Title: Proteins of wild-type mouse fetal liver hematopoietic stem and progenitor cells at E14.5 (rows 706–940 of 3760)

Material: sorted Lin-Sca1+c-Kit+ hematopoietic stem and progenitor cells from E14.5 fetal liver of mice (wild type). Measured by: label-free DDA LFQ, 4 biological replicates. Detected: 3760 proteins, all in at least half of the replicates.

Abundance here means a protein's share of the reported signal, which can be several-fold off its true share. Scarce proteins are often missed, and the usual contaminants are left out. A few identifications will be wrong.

Akr1a1: 32 ppm; Cic: 31 ppm; Smarcc1: 31 ppm; Atad3a: 31 ppm; Ddx1: 31 ppm; Srrt: 31 ppm; Abcc4: 31 ppm; Cyb5r3: 31 ppm; Eif6: 31 ppm; Pdap1: 31 ppm, detected in 3 of 4; Lap3: 31 ppm; Pi4k2a: 31 ppm, detected in 2 of 4; Nagpa: 31 ppm, detected in 3 of 4; Col12a1: 31 ppm; Mettl6: 31 ppm, detected in 3 of 4; Uggt1: 30 ppm; Atp5mk: 30 ppm; Sf3a3: 30 ppm; Wdr1: 30 ppm; Epb42: 30 ppm, detected in 2 of 4; U2af1: 30 ppm; Ap2b1: 30 ppm; Luc7l2: 30 ppm; Cisd2: 30 ppm.
Dcps: 30 ppm; Ddx19a: 30 ppm; Grpel1: 30 ppm; Adh5: 29 ppm; Anp32e: 29 ppm; Zwilch: 29 ppm; Septin6: 29 ppm; Rpl35a: 29 ppm; Sarnp: 29 ppm; Lsp1: 29 ppm; Mta1: 29 ppm; Zfyve1: 29 ppm; Septin9: 29 ppm; Gga1: 29 ppm; Psmc5: 29 ppm; Prps2: 29 ppm; Snrpb/Snrpn: 29 ppm; Aifm1: 29 ppm; Rpl36a: 29 ppm; Fscn1: 29 ppm; Cox20: 29 ppm, detected in 3 of 4; Ppp1r12a: 29 ppm; Polr2d: 29 ppm, detected in 3 of 4; Bltp2: 28 ppm, detected in 2 of 4.
Ndufa6: 28 ppm; Tuba1c: 28 ppm; Hnrnpdl: 28 ppm; Decr1: 28 ppm; Rpl22l1: 28 ppm; Fkbp8: 28 ppm; Sec23a: 28 ppm; Ddx6: 28 ppm; Sod2: 27 ppm; Foxk1: 27 ppm, detected in 3 of 4; Atp5pf: 27 ppm; Ddx59: 27 ppm, detected in 3 of 4; Hspa14: 27 ppm; Dync1li1: 27 ppm; Fmo1: 27 ppm; Sec22b: 27 ppm; Khdrbs1: 27 ppm; Psmd6: 27 ppm; Selenbp1: 27 ppm; Col18a1: 27 ppm; Rtn4: 27 ppm; Fdps: 27 ppm; Dsc2: 26 ppm; Pigk: 26 ppm.
Hk1: 26 ppm; Acad10: 26 ppm; Ilf2: 26 ppm; Timm50: 26 ppm; Eif3b: 26 ppm; Hmga2: 26 ppm; Kdm6a: 26 ppm; Ece1: 26 ppm; Pitpnb: 26 ppm; Smarce1: 26 ppm; Sfxn1: 26 ppm; Atp5me: 26 ppm; Snrpa: 26 ppm; Zyx: 25 ppm; Ap1b1: 25 ppm; Cbx1: 25 ppm; Gnl3: 25 ppm; Erp29: 25 ppm; Eif3f: 25 ppm; Adsl: 25 ppm; Ostf1: 25 ppm; Lars1: 25 ppm; Hmbs: 25 ppm; Fto: 25 ppm.
Phactr4: 25 ppm, detected in 3 of 4; Ldhb: 25 ppm; Arhgap29: 25 ppm; Erlin2: 24 ppm; Cd44: 24 ppm; Got1: 24 ppm; Timm13: 24 ppm; Kpna2: 24 ppm; Gltp: 24 ppm; Sar1b: 24 ppm; Pabpn1: 24 ppm; Ddx54: 24 ppm; Nop58: 24 ppm; Eif2b2: 24 ppm; Casp3: 24 ppm; Aars1: 24 ppm; Mpst: 24 ppm; Hmox2: 23 ppm; Samsn1: 23 ppm; Coro1c: 23 ppm; Cyrib: 23 ppm; Por: 23 ppm; Idh3g: 23 ppm; Mapre1: 23 ppm.
Copz1: 23 ppm; Gars1: 23 ppm; Dazap1: 23 ppm; Celf2: 23 ppm; Gmfg: 23 ppm; Mrps31: 23 ppm; Ndufa2: 22 ppm; Rbbp4: 22 ppm; Eif3l: 22 ppm; Twf1: 22 ppm; Hadhb: 22 ppm; Oat: 22 ppm; Pdcd6ip: 22 ppm; Mphosph10: 22 ppm, detected in 3 of 4; Ewsr1: 22 ppm; Spr: 22 ppm; Slc25a13: 22 ppm; Fen1: 22 ppm; Skt: 22 ppm; Sae1: 22 ppm; Gm2a: 22 ppm, detected in 2 of 4; Krt8: 21 ppm; Glo1: 21 ppm; Ubr1: 21 ppm.
Bclaf1: 21 ppm, detected in 3 of 4; Dock8: 21 ppm; Hbb-bh1: 21 ppm; Jpt2: 21 ppm; Rcc1: 21 ppm; Ubtf: 21 ppm; Alox5ap: 21 ppm; Wdr82: 21 ppm; Psmd14: 21 ppm; Gmps: 21 ppm; Fam98b: 21 ppm; Nploc4: 21 ppm; Cyld: 21 ppm; Znf207: 20 ppm; Selenof: 20 ppm, detected in 3 of 4; Rrs1: 20 ppm; Acot2: 20 ppm; S100a11: 20 ppm; Rcn1: 20 ppm; Rap1b: 20 ppm; Aimp1: 20 ppm; Anxa3: 20 ppm; Glod4: 20 ppm; Rrbp1: 20 ppm.
Ugt1a6: 20 ppm, detected in 3 of 4; Samhd1: 20 ppm; Srpk1: 20 ppm; Mov10: 20 ppm; Aimp2: 20 ppm, detected in 3 of 4; Lonp1: 20 ppm; Ide: 19 ppm; Npm3: 19 ppm; Slfn14: 19 ppm, detected in 3 of 4; Bzw1: 19 ppm; Sf1: 19 ppm; Tomm34: 19 ppm; Spcs2: 19 ppm; Nars1: 19 ppm; Ifitm2: 19 ppm; Ptges2: 19 ppm; Elovl5: 19 ppm; Aass: 19 ppm; Prep: 19 ppm; Nhp2: 19 ppm, detected in 2 of 4; Idh1: 19 ppm; Pea15: 19 ppm; Pdhx: 19 ppm; Pds5b: 19 ppm.
Rpa1: 19 ppm; Eif4a3: 19 ppm; Nop2: 19 ppm; Mfn2: 19 ppm; Sh2b2: 19 ppm; Ppm1g: 19 ppm; Snrnp70: 18 ppm; Cope: 18 ppm; Eral1: 18 ppm; Hars1: 18 ppm; Pxn: 18 ppm; Tmed9: 18 ppm; Selenoh: 18 ppm, detected in 3 of 4; Fkbp2: 18 ppm; Kank2: 18 ppm; Hk2: 18 ppm; Xpnpep1: 18 ppm; Rab10: 18 ppm, detected in 3 of 4; Smc4: 18 ppm; Aebp1: 18 ppm, detected in 3 of 4; Snx1: 18 ppm; Ptprc: 18 ppm; Tti1: 18 ppm, detected in 3 of 4; Mapk15: 18 ppm.
Arpc3: 18 ppm; Ndufb4: 18 ppm; Aatf: 18 ppm; Baz1b: 18 ppm; Nle1: 18 ppm; Ganab: 18 ppm; Lrba: 18 ppm, detected in 3 of 4; Mid1ip1: 17 ppm, detected in 3 of 4; Elob: 17 ppm; Pnpla6: 17 ppm, detected in 2 of 4; Tmx1: 17 ppm; Msi2: 17 ppm; Chi3l1: 17 ppm; Uqcrfs1: 17 ppm; Nup93: 17 ppm; Prim2: 17 ppm; Blvra: 17 ppm; Vrk1: 17 ppm; Lyar: 17 ppm.